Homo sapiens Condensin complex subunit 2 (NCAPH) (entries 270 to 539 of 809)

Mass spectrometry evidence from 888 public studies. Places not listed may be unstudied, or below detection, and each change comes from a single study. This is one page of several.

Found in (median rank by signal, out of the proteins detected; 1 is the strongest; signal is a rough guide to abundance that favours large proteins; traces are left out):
- pancreatic cancer cells  #1900 of 6300 (3 studies, 1300 to 2300)
- OKF6/TERT1 cells  #1500 of 4100 (1 study)
- H1975 cells  #1300 of 3000 (1 study)
- KCNR cells  #2300 of 8700 (1 study)
- Huh7 cells (Homo sapiens with Severe acute respiratory syndrome coronavirus 2)  #1900 of 5900 (2 studies, 1800 to 1900)
- IGROV1 cells  #1800 of 5200 (1 study)
- umbilical vein endothelial cells  #1800 of 5400 (3 studies, 1600 to 2900)
- colorectal cancer organoids  #2000 of 6300 (2 studies, 1100 to 2800)
- neuroblastoma cells  #1300 of 2700 (2 studies, 1100 to 1500)
- SU-DIPGXIII cells  #1300 of 2600 (1 study)
- iPSC-derived cardiomyocytes  #2300 of 8600 (2 studies, 1600 to 3100)
- Huh1 cells  #1900 of 5900 (2 studies, 1600 to 2300)
- low-density neutrophils  #1400 of 3200 (1 study)
- HT-29 cells  #2200 of 7500 (5 studies, 850 to 3000)
- LNCaP-abl cells  #1100 of 1900 (1 study)
- Huh7 cells (Homo sapiens with SARS coronavirus)  #2000 of 6500 (1 study)
- SK-N-SH cells (Homo sapiens with Japanese encephalitis virus)  #1400 of 3200 (1 study)
- HD-MB03 cells  #1700 of 4300 (2 studies, 1600 to 1700)
- MelJuSo cells  #1800 of 5000 (2 studies, 1400 to 2200)
- MV4-11 cells  #2000 of 6300 (6 studies, 1500 to 2400)
- OCI-AML2 cells  #1800 of 5200 (2 studies, 980 to 2700)
- dermal fibroblasts  #2000 of 6100 (4 studies, 1700 to 4700)
- AsPC-1 cells  #1900 of 5300 (2 studies, 1300 to 2400)
- iPSC-derived myoblasts  #1900 of 5700 (1 study)
- SW1463 cells  #2400 of 8600 (1 study)
- A549 cells (Homo sapiens with Severe acute respiratory syndrome coronavirus 2)  #1600 of 4100 (4 studies, 960 to 2000)
- N/TERT keratinocytes  #1800 of 4700 (1 study)
- iPSC-derived neurons  #2200 of 6900 (3 studies, 1700 to 4400)
- iPSC-derived midbrain progenitor cells  #2100 of 6700 (1 study)
- CD34+ hematopoietic stem/progenitor cells  #2200 of 7000 (1 study)
- C1R cells  #1200 of 2200 (1 study)
- JSQ-3 cells  #1500 of 3300 (1 study)
- OCI-AML3 cells  #1700 of 4300 (3 studies, 1000 to 2200)
- Caki-2 cells  #1500 of 3300 (1 study)
- EBC-1 cells  #1900 of 5000 (2 studies, 1400 to 2300)
- prostate cancer cells  #2400 of 8400 (2 studies, 1700 to 3100)
- dermal microvascular endothelial cells  #2200 of 6700 (2 studies, 1300 to 3000)
- SK-N-SH cells (Homo sapiens with West Nile virus)  #1500 of 3200 (1 study)
- SU.86.86 cells  #2400 of 7900 (1 study)
- HPAC cells  #1700 of 4300 (2 studies, 1500 to 2000)
- SK-BR-3 cells  #2000 of 5600 (3 studies, 1600 to 2100)
- OVCAR-3 cells  #2500 of 8700 (2 studies, 1900 to 3000)
- RPTEC/TERT1 cells  #1500 of 3300 (2 studies, 1500 to 1600)
- MIA PaCa-2 cells  #2000 of 5600 (10 studies, middle half 1400 to 2600)
- BT-549 cells  #2100 of 5900 (4 studies, 1200 to 2600)
- BT-20 cells  #2100 of 6000 (2 studies, 1700 to 2500)
- brain endothelial cells  #2500 of 8500 (1 study)
- HCT116 cells  #2000 of 5700 (29 studies, middle half 1400 to 2200)
- MCF10A cells  #2100 of 6000 (8 studies, middle half 1800 to 2700)
- Merkel cell carcinoma xenograft tumor (Homo sapiens with Mus musculus)  #2800 of 11000 (1 study)
- Caki-1 cells  #1300 of 2200 (3 studies, 740 to 1300)
- vertebra bone marrow  #2000 of 5400 (1 study)
- MFM223 and MDA-MB-231 cells  #2300 of 6900 (1 study)
- PC-3 cells  #2200 of 6600 (8 studies, middle half 2000 to 2800)
- Calu-3 cells (Homo sapiens with Severe acute respiratory syndrome coronavirus 2)  #2400 of 7400 (4 studies, 2100 to 3100)
- testis  #2100 of 5700 (1 study)
- iPSC-derived cardiac cells  #2300 of 6800 (1 study)
- brain organoids (Homo sapiens with Oropouche virus)  #2000 of 5200 (1 study)
- colon cancer cells  #2200 of 6100 (1 study)
- low-grade serous ovarian carcinoma cell lines  #2100 of 5500 (1 study)
- SCC61 cells  #1600 of 3300 (1 study)
- SK-N-BE(2)-C cells  #1900 of 4700 (1 study)
- NCI-H2030 cells  #2100 of 5600 (2 studies, 2000 to 2200)
- BT-474 cells  #2200 of 6100 (3 studies, 2100 to 2500)
- SK-N-SH cells  #1600 of 3300 (1 study)
- HT-1080 cells  #2000 of 5000 (5 studies, 1400 to 2800)
- vertebra  #2200 of 5700 (1 study)
- LS174T cells  #2000 of 4700 (2 studies, 1700 to 2200)
- fibroblasts (Homo sapiens with human cytomegalovirus)  #2300 of 6600 (1 study)
- induced regulatory T cells  #1700 of 3500 (1 study)
- SK-MEL-239 cells  #2000 of 4700 (1 study)
- HPAF-II cells  #2000 of 4900 (1 study)
- keratinocytes  #1900 of 4200 (2 studies, 1600 to 2200)
- NIH:OVCAR-3 cells  #2000 of 4900 (1 study)
- PANC-1 and stellate cell co-culture  #1400 of 2200 (1 study)
- H441 cells  #2600 of 7700 (2 studies, 1800 to 3300)
- tumor pericytes  #2200 of 5600 (1 study)
- double-positive cells  #2200 of 5800 (1 study)
- blood  #1700 of 3400 (1 study)
- LNCaP cells  #2300 of 6000 (5 studies, 1900 to 4100)
- THP-1 macrophages (Homo sapiens with Vaccinia virus)  #2500 of 7200 (1 study)
- OE33 cells  #2000 of 4600 (2 studies, 1700 to 2200)
- VCaP cells  #2300 of 6300 (2 studies, 1900 to 2800)
- PC-3 and PC-3M cells  #1500 of 2600 (1 study)
- pelvis  #2200 of 5400 (1 study)
- SiHa cells (Homo sapiens with Human papillomavirus type 16)  #1900 of 3900 (1 study)
- breast cell lines  #1400 of 2300 (1 study)
- NCI-H660 cells  #2900 of 9500 (1 study)
- T-ALL cells  #1400 of 2100 (1 study)
- pelvis bone marrow  #2200 of 5500 (1 study)
- Huh7 xenograft tumor (Homo sapiens with Mus musculus)  #2000 of 4400 (1 study)
- Capan-2 cells  #1400 of 2300 (2 studies, 1400 to 1500)
- LUHMES cells  #2100 of 4700 (2 studies, 1700 to 2400)
- intrahepatic cholangiocarcinoma cell lines  #1600 of 2700 (1 study)
- gastric cancer cell lines  #2600 of 7500 (1 study)
- D283 Med cells  #3000 of 9600 (1 study)
- aortic endothelial cells  #2400 of 6100 (2 studies, 1900 to 2900)
- iPSC-derived astrocytes (Homo sapiens with JC polyomavirus)  #2700 of 7600 (1 study)
- H4 neuroglioma cells  #1800 of 3500 (1 study)
- PSN1 cells  #2900 of 8900 (1 study)
- triple-negative breast cancer cells  #1500 of 2300 (1 study)
- prostate tumor orthograft (Homo sapiens with Mus musculus)  #1600 of 2700 (1 study)
- iPSC-derived neuronal cells  #2700 of 7600 (1 study)
- hESC-derived organoids  #2600 of 7200 (1 study)
- ME-1 cells  #2400 of 5800 (1 study)
- skin fibroblasts  #2100 of 4400 (5 studies, 340 to 3600)
- trophoblast stem cells  #2200 of 5200 (2 studies, 1800 to 2700)
- H4 cells  #2200 of 5100 (1 study)
- LP-1 cells  #2800 of 8100 (1 study)
- Hs 766T cells  #1400 of 2100 (1 study)
- AGS cells  #2500 of 6400 (2 studies, 2200 to 2800)
- HBEC3-KT cells  #2200 of 4600 (1 study)
- OVSAHO cells  #2200 of 5000 (1 study)
- HSMM-C3 cells  #2000 of 4100 (1 study)
- WaGa cells (Homo sapiens with Merkel cell polyomavirus)  #2000 of 4200 (1 study)
- UMRC-2 cells  #1600 of 2400 (1 study)
- HepG2 cells  #2600 of 6400 (18 studies, middle half 2300 to 3500)
- iPSC-derived neural cells  #2900 of 8300 (1 study)
- NCI-H838 cells  #1800 of 3100 (1 study)
- cerebral organoids  #2700 of 6800 (5 studies, 2200 to 4600)
- TT cells  #2900 of 8100 (1 study)
- PeTa cells  #2000 of 3700 (1 study)
- bone marrow mesenchymal progenitor cells  #1900 of 3500 (1 study)
- MKL-1 cells (Homo sapiens with Merkel cell polyomavirus)  #2000 of 3900 (1 study)
- SK-OV-3 cells  #2300 of 4800 (3 studies, 1400 to 2300)
- HGEK-16 gingival keratinocytes (Homo sapiens with Aggregatibacter actinomycetemcomitans)  #1900 of 3300 (1 study)
- RH36 cells  #2100 of 4300 (1 study)
- BxPC-3 cells  #1900 of 3300 (3 studies, 1600 to 1900)
- ACH-3P cells  #1700 of 2600 (1 study)
- urothelial tumoroids  #2000 of 3800 (1 study)
- KM12 cells  #2400 of 5500 (2 studies, 2300 to 2600)
- CD8+ T cells  #1800 of 2900 (1 study)
- Calu-3 cells  #2800 of 7400 (2 studies, 2700 to 2900)
- SUIT-2 cells  #1600 of 2500 (1 study)
- Huh-7 Lunet cells  #1700 of 2700 (1 study)
- ChiPS4 cells  #2100 of 3900 (1 study)
- telencephalic organoids  #2600 of 5900 (1 study)
- HGEK-16 gingival keratinocytes (Homo sapiens with Aggregatibacter aphrophilus with Aggregatibacter actinomycetemcomitans)  #1900 of 3300 (1 study)
- HFF-1 cells  #2900 of 7200 (2 studies, 2600 to 3200)
- OPM-2 cells  #3000 of 8100 (1 study)
- low-grade serous ovarian cancer cells  #2000 of 3400 (1 study)
- KM12SM cells  #2800 of 6700 (1 study)
- HGEK-16 gingival keratinocytes (Homo sapiens with Aggregatibacter aphrophilus)  #1900 of 3300 (1 study)
- THP-1 macrophages  #2400 of 4900 (3 studies, 2000 to 2600)
- induced neurons  #3000 of 7800 (2 studies, 1600 to 4400)
- iPSC-derived podocytes  #2000 of 3400 (1 study)
- RCC4 cells  #2700 of 6300 (1 study)
- MKN45 cells  #1700 of 2400 (1 study)
- HGEK-16 gingival keratinocytes  #1900 of 3100 (1 study)
- CD34+ bone marrow cells  #2200 of 4100 (1 study)
- dental pulp stem cells  #2300 of 4400 (1 study)
- ECRF24 cells  #2100 of 3300 (1 study)
- trophectoderm stem cells  #2000 of 3000 (1 study)
- neural stem cell spheroids  #1900 of 2600 (1 study)
- OV231 cells  #3100 of 7200 (1 study)
- 451Lu cells  #2300 of 4000 (1 study)
- KGN cells  #2400 of 4200 (2 studies, 1400 to 3400)
- AML cells  #2800 of 5800 (4 studies, 1100 to 3400)
- OMM2.5 cells  #2100 of 3400 (1 study)
- OMM2.3 cells  #2100 of 3300 (1 study)
- cholangiocytes  #3200 of 7500 (1 study)
- blood neutrophils  #2600 of 5000 (1 study)
- kidney endothelial cells  #3400 of 8500 (1 study)
- MEG-01 cells  #3100 of 7300 (2 studies, 1800 to 4500)
- monocytes  #2300 of 3900 (1 study)
- HUVEC  #3400 of 8500 (3 studies, 2900 to 3600)
- mobilized peripheral blood CD34+ cells  #3400 of 8300 (1 study)
- KURAMOCHI cells  #2700 of 5100 (1 study)
- mesangial cells  #3100 of 6800 (1 study)
- melanoma  #3200 of 7400 (2 studies, 1700 to 4800)
- skull  #2700 of 5100 (1 study)
- adipose-derived stem cells  #2100 of 3100 (1 study)
- neurons  #3000 of 5800 (1 study)
- pluripotent stem cells  #3000 of 5600 (1 study)
- HFF-1 cells (Homo sapiens with Human betaherpesvirus 5)  #2800 of 5100 (1 study)
- BE(2)-C cells  #3000 of 5400 (2 studies, 2300 to 3600)
- MRC-5 cells  #2800 of 4700 (2 studies, 1800 to 3800)
- PEO1 cells  #3300 of 6300 (1 study)
- urothelial tumor cells  #2500 of 3700 (1 study)
- giant cell tumor of bone cells  #3500 of 7000 (1 study)
- lentoid bodies  #3900 of 8700 (1 study)
- colon organoids  #3600 of 7500 (1 study)
- HFFF-TERT fibroblasts (Homo sapiens with Human betaherpesvirus 5)  #3500 of 7000 (2 studies, 3200 to 3800)
- peripheral blood leukemia cells  #3200 of 5600 (3 studies, 3000 to 3800)
- aortic smooth muscle cells  #3100 of 5300 (1 study)
- lung endothelial cells  #3900 of 8500 (1 study)
- brain microvascular endothelial cells  #3100 of 5300 (3 studies, 2700 to 3200)
- pericytes (Homo sapiens with Human immunodeficiency virus 1 with Severe acute respiratory syndrome coronavirus 2)  #3400 of 6500 (1 study)
- leukemic stem/progenitor cells  #3800 of 7800 (1 study)
- DKFZ-BT40 cells  #3200 of 5600 (1 study)
- endothelial cells  #2800 of 4300 (1 study)
- ARPE-19 cells  #3500 of 6600 (2 studies, 3300 to 3700)
- bone marrow plasma cells  #3300 of 5900 (1 study)
- dermal lymphatic endothelial cells  #2900 of 4600 (1 study)
- osteosarcoma cells  #3600 of 7100 (1 study)
- pericytes (Homo sapiens with Severe acute respiratory syndrome coronavirus 2)  #3500 of 6500 (1 study)
- DKFZ-BT66 cells  #3300 of 5700 (1 study)
- medulloblastoma  #3900 of 7700 (2 studies, 3700 to 4100)
- pluripotent stem cell-derived neurons  #2800 of 4100 (1 study)
- peripheral blood AML blasts  #3300 of 5500 (1 study)
- iPSC-derived macrophages  #3800 of 7200 (2 studies, 3600 to 4100)
- liver sinusoidal endothelial cells  #3700 of 6800 (1 study)
- esophagus  #3500 of 5900 (2 studies, 2900 to 4000)
- medulloblastoma tumor  #4100 of 8300 (1 study)
- KM12C cells  #3700 of 6800 (1 study)
- BT40 cells  #3100 of 4600 (1 study)
- peripheral blood mononuclear cells  #3600 of 6100 (2 studies, 3500 to 3700)
- breast  #3600 of 5900 (1 study)
- head and neck squamous cell carcinoma tumor  #4500 of 9200 (1 study)
- lung tumor  #3800 of 6600 (2 studies, 3300 to 4300)
- CaOV3 cells  #3300 of 5000 (1 study)
- iPSC-derived microglia  #3800 of 6500 (1 study)
- HFFF2 cells (Homo sapiens with Human betaherpesvirus 5)  #3900 of 6800 (1 study)
- lung  #4500 of 8800 (3 studies, 3200 to 4900)
- tumor  #3800 of 6200 (1 study)
- pericytes  #3900 of 6500 (1 study)
- MRC-5 cells (Homo sapiens with Simian adenovirus Y25 with Severe acute respiratory syndrome coronavirus 2)  #3700 of 5900 (1 study)
- jejunal enteroids  #4000 of 6700 (1 study)
- IMR-90 cells  #4200 of 7500 (1 study)
- liver endothelial cells  #4700 of 8400 (1 study)
- germinal vesicle oocytes  #4000 of 6000 (1 study)
- proximal tubular epithelial cells  #4100 of 6400 (1 study)
- bone marrow mesenchymal stem cells  #4400 of 7100 (1 study)
- blastocyst  #4000 of 5800 (1 study)
- colorectal tumor  #5200 of 10000 (1 study)
- placenta barrier model  #4400 of 7000 (1 study)
- microglia  #4600 of 7200 (1 study)
- kidney tubular epithelial cells  #5400 of 9200 (1 study)
- HFFF2 cells  #4600 of 6700 (1 study)
- ovarian tumor  #5100 of 8100 (2 studies, 4200 to 6000)
- retinal pigment epithelium  #4900 of 7100 (1 study)
- metastatic pancreatic ductal adenocarcinoma tumor  #4900 of 7000 (1 study)
- cardiac endothelial cells  #5400 of 8400 (1 study)
- endothelial colony forming cells  #5700 of 8300 (1 study)

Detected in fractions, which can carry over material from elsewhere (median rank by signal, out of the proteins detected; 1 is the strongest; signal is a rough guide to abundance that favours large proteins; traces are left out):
- MDS-L cells, nucleus  #470 of 2400 (1 study)
- KOPN-8 cells, cell surface  #440 of 2100 (1 study)
- H1299 cells, nuclear inclusions  #560 of 3300 (1 study)
- K562 cells, NP-40-soluble fraction  #740 of 5400 (1 study)
- ARH-77 cells, cell surface  #500 of 2500 (1 study)
- fibroblasts, cytosol  #800 of 6100 (1 study)
- fibroblasts, cytosol (Homo sapiens with Murine respirovirus)  #830 of 5900 (1 study)
- HEK293 cells, polysome fractions 11-20  #520 of 2300 (1 study)
- SEM cells, cell surface  #550 of 2400 (1 study)
- HEK293 cells, polysome fractions 9-10  #610 of 2900 (1 study)
- U2OS cells, nucleus  #640 of 3100 (1 study)
- rhabdomyosarcoma cells, membranes  #780 of 4500 (1 study)
- BEL-1 cells, cell surface  #570 of 2300 (1 study)
- MDA-MB-231 cells, sheddome supernatant  #570 of 2100 (1 study)
- REH cells, cell surface  #620 of 2300 (1 study)
- HEK293F cells, cytoplasm  #1100 of 5700 (1 study)
- fibroblasts, organelles (Homo sapiens with Murine respirovirus)  #1200 of 6700 (1 study)
- BEAS-2B cells, nucleus  #960 of 3600 (1 study)
- RPMI 8226 cells, cell surface  #950 of 3400 (1 study)
- Jurkat cells, extracellular vesicles  #1100 of 4600 (1 study)
- fibroblasts, organelles  #1400 of 6700 (1 study)
- MDA-MB-231 cells, cytosol  #1100 of 4200 (1 study)
- AMO-1 cells, cell surface  #970 of 3300 (1 study)
- 16HBE14o- cells, microvesicles  #1100 of 3800 (1 study)
- MDA-MB-231 cells, nucleus  #1200 of 4600 (1 study)
- Huh7 cells, cytoplasm  #1400 of 5700 (1 study)
- HEK293 cells, soluble fraction  #1200 of 4300 (1 study)
- BLaER1 cells, chromatin  #1300 of 4800 (1 study)
- HEK293T cells, microsomes  #1500 of 6400 (1 study)
- naive pluripotent stem cells, chromatin  #1600 of 5600 (1 study)

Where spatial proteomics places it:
- nucleus  U2OS cells, THP-1 cells, CFBE41o- cells

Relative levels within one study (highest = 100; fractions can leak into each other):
- haematopoietic and lymphoid cancer cell lines 100, urinary tract cancer cells 58, esophagus cancer cell lines 55, lung cancer cell lines 50, down to biliary tract cancer cell lines 22
- CAL-51 cells 100, BT-20 cells 92, HCC1143 cells 81, HCC38 cells 70, down to HCC1419 cells 47
- embryoid bodies 100, induced pluripotent stem cells 75, foreskin fibroblasts 50
- KOPN-8 cells cell surface 100, SEM cells cell surface 82, REH cells cell surface 73, BEL-1 cells cell surface 70, down to BV-173 cells cell surface 34
- HEL92.1.7 cells 100, U-937 cells 96, OCI-AML2 cells 86, ML-2 cells 85, down to ME-1 cells 23